**ND-51L1 (NADH dehydrogenase [ubiquinone] flavoprotein 1, mitochondrial), Drosophila melanogaster [A1ZAW7]**

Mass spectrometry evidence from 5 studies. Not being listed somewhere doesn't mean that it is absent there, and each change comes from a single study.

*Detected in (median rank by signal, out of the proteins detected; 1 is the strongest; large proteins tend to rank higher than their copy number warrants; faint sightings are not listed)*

• testis; no. 800 of 5700 (1 study)
• larva; no. 1700 of 5100 (2 studies, 850 to 2500)

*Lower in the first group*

• indirect flight muscles of adult Drosophila melanogaster | salm knockdown vs wild type | 3.5x (n=2)
• whole third instar Drosophila melanogaster larvae | POLγ exonuclease-deficient mtDNA mutator vs tamas wild-type control | 2.3x (n=4)

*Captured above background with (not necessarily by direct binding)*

• streptavidin pull-downs from testes lysates of Drosophila expressing GFP nanobody-TurboID | Cmb:GFP with GFP nanobody-TurboID vs flies without Cmb:GFP | quantified only in Cmb:GFP (n=3)

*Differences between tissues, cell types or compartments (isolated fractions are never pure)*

• Drosophila melanogaster | jump muscle vs flight muscle | 14x lower (n=2)